Title: Mus musculus Cyp2c67, Cytochrome P450, family 2, subfamily c, polypeptide 67

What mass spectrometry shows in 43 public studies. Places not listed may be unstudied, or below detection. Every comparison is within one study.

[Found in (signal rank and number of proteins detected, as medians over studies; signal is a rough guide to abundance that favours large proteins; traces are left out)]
- liver | rank 910 of 5000 (40 studies, middle half 580 to 1900)
- hepatocytes | rank 2500 of 7100 (2 studies, 1100 to 3800)

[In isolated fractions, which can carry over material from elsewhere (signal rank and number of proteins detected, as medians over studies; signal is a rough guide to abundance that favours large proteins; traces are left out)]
- liver, mitochondria | rank 440 of 1900 (2 studies, 350 to 520)
- liver, nuclear extract | rank 1500 of 6500 (1 study)

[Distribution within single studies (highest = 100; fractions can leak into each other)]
- liver 100, kidney 12, brain 12
- liver 100, large intestine 7

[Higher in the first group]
- liver of C57BL/6J mice | 4 weeks vs 1 week of age | 4.1-fold (n=10)

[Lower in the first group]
- liver tissue of adult male C57BL/6N mice on a high-fat diet vs liver tissue of adult male C57BL/6N mice on a chow diet | high-fat diet vs chow diet, both vehicle-treated | 2-fold (n=3)
- livers of adult female mice after 24 h fasting | hepatocyte Tsc1 knockout vs wild type | 1.7-fold (n=4)
- livers of adult female mice after 24 h fasting | hepatocyte Tsc1 knockout with RagA GTP vs wild type | 2.2-fold (n=4)
- liver of Ldlr-deficient mice | high-fat diet vs regular chow diet, 6 months | 2-fold (n=6)
- liver of mice | high-fat diet vs low-fat diet | 1.6-fold (n=5)

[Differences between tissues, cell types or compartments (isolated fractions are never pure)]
- Mus musculus nuclear extract | kidney vs liver, ZT4 | quantified only in Liver ZT4 (n=3)
- Mus musculus nuclear extract | kidney vs liver, ZT7 | quantified only in Liver ZT7 (n=3)
- Mus musculus nuclear extract | kidney vs liver, ZT10 | quantified only in Liver ZT10 (n=3)
- hepatocytes sorted by CD73 and E-cadherin from mouse liver | lobule layer 8 vs lobule layer 1 | 9.1-fold lower (n=5)
- Mus musculus liver | pericentric heterochromatin vs whole nuclei, liver | quantified only in liver nuclei (n=3)
- Mus musculus | liver vs brain | 8.2-fold higher (n=2)
- Mus musculus nuclear extract | lung vs liver, ZT7 | quantified only in Liver ZT7 (n=3)
- Mus musculus nuclear extract | lung vs liver, ZT10 | quantified only in Liver ZT10 (n=3)